MTR – Methionine synthase, Sus scrofa

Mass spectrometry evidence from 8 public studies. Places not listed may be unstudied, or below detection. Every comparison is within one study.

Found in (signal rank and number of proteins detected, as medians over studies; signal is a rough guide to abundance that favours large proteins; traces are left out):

pituitary gland; #1200 of 6400 (1 study)
liver; #1300 of 5600 (1 study)
endometrium; #2300 of 5100 (1 study)
pancreas; #3200 of 6500 (2 studies, 2500 to 4000)
caudate nucleus; #3500 of 5100 (1 study)
anterior pituitary cells; #4400 of 6400 (1 study)

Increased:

360 days vs 60 days of age, in backfat of Ningxiang barrow pigs: 1.3-fold (n=3)